**DNA helicase RecQ (recQ) in Staphylococcus aureus**

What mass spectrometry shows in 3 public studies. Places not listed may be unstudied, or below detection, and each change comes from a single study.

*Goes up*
  cefazolin (16 µg/mL) vs untreated, in Staphylococcus aureus USA300 JE2 cultures in BHI broth: 2.6x (n=3)

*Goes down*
  6 h vs 3 h of growth, in cells of Staphylococcus aureus USA300 LAC grown in TSB: 2.5x (n=4)
  16 h vs 3 h of growth, in cells of Staphylococcus aureus USA300 LAC grown in TSB: 3.6x (n=4)
  growth in milk vs growth on BHI, in Staphylococcus aureus JE2 (MRSA) cultures grown on agar: 3.2x (n=5)